# C4B63_70g63, serine--tRNA ligase in Trypanosoma cruzi

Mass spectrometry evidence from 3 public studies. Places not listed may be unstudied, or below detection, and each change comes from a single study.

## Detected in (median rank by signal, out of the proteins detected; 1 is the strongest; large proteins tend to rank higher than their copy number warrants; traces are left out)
cultured cells; #85 of 3200 (1 study)
cultured cells (Trypanosoma cruzi with Rattus norvegicus); #110 of 3100 (1 study)
trypomastigotes; #590 of 2300 (1 study)

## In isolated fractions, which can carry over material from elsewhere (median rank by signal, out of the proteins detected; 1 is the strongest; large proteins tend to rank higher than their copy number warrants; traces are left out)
cultured cells, soluble fraction; #410 of 2000 (1 study)